**Mus musculus FERM and PDZ domain-containing protein 1 (Frmpd1)**

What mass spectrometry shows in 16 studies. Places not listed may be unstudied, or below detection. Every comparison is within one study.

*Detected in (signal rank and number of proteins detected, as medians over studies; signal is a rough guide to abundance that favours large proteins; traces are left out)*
• kidney glomerulus	rank 2500 of 8800 (1 study)
• retina	rank 3000 of 5900 (2 studies, 2700 to 3300)
• cardiac outflow tract	rank 3500 of 6200 (1 study)
• lung	rank 4300 of 9100 (3 studies, 3300 to 5300)
• mast cells	rank 4000 of 6600 (1 study)
• testis	rank 5000 of 8600 (1 study)
• striatum	rank 5400 of 8800 (1 study)
• brain	rank 6300 of 9700 (2 studies, 6100 to 6500)

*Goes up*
• Adamts5 knockout vs wild type, in embryonic cardiac outflow tract of mice: 1.9× (n=7)
• CCl4 vs olive oil control, in liver of male C57BL/6 mice: 1.3× (n=3)
• IL-4 vs untreated, in cultured primary mouse mast cells: 1.6× (n=4)

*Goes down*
• 4 weeks vs 1 week of age, in brain of C57BL/6J mice: 1.7× (n=9)
• DSS colitis day 10 vs healthy, in decellularized extracellular matrix of colon from mice: 2.4× (n=5)
• bleomycin-induced fibrosis at day 28 vs healthy day 0, in lung tissue of mice: 2× (n=4)
• IgE and IL-33 vs untreated, in cultured primary mouse mast cells: 1.8× (n=4)
• high-fat diet in low responders vs control diet, in visceral white adipose tissue of adult male C57BL/6 mice: 1.8× (n=6)